Title: Canis lupus Asparaginyl endopeptidase (LGMN)

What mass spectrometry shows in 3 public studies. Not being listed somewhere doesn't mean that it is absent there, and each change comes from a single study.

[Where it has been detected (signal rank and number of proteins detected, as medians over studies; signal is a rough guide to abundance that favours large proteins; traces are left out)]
  mammary tumor; no. 420 of 2000 (1 study)
  cerebrospinal fluid; no. 560 of 1000 (1 study)
  endothelial colony-forming cells; no. 2500 of 7200 (1 study)

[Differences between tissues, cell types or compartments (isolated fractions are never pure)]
  SEC fraction 3 (EV-enriched) vs intact CSF, in pooled cerebrospinal fluid from dogs: 13x lower (n=3)